# C4B63_49g116 (Mitochondrial import receptor subunit), Trypanosoma cruzi [A0A2V2V259]

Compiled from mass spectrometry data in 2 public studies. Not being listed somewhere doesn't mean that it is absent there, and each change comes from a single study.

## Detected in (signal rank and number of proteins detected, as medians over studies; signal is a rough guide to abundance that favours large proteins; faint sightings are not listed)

  trypomastigotes; rank 630 of 2300 (1 study)
  cultured cells (Trypanosoma cruzi with Rattus norvegicus); rank 2000 of 3100 (1 study)

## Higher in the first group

  amastigotes vs epimastigotes — Trypanosoma cruzi Sylvio X10 amastigotes purified from infected H9-C2 cardiomyocyte cultures vs Trypanosoma cruzi Sylvio X10 epimastigotes from axenic culture — 1.4× (n=4)

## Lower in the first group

  cell-derived trypomastigotes vs epimastigotes — Trypanosoma cruzi Sylvio X10 cell culture-derived trypomastigotes from infected H9-C2 cardiomyocyte cultures vs Trypanosoma cruzi Sylvio X10 epimastigotes from axenic culture — 1.6× (n=4)